Os05g0582800, Carboxypeptidase, Oryza sativa [A0A0P0WRJ7]

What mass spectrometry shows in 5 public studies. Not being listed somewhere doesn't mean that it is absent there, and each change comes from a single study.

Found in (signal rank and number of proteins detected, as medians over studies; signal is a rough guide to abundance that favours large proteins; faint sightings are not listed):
• leaf — rank 690 of 7500 (3 studies, 610 to 700)
• seedling — rank 560 of 4200 (1 study)
• shoot (Oryza sativa with Rhizoctonia solani) — rank 600 of 4300 (1 study)
• shoot — rank 660 of 4300 (1 study)
• seed — rank 1300 of 6000 (1 study)

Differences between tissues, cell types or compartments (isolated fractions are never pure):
• Oryza sativa | seed vs leaf | 2.3× lower (n=3)